Cupriavidus metallidurans Thioredoxin peroxidase (bcp)

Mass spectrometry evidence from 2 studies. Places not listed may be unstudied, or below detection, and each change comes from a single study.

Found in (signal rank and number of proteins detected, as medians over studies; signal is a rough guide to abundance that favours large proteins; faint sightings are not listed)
* cultured cells — no. 700 of 1900 (2 studies, 650 to 760)

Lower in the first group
* copper ions (2 days) vs untreated, in Cupriavidus metallidurans CH34 cells in mineral water: 2.3x (n=3)
* copper ions (3 days) vs untreated, in Cupriavidus metallidurans CH34 cells in mineral water: 2.2x (n=3)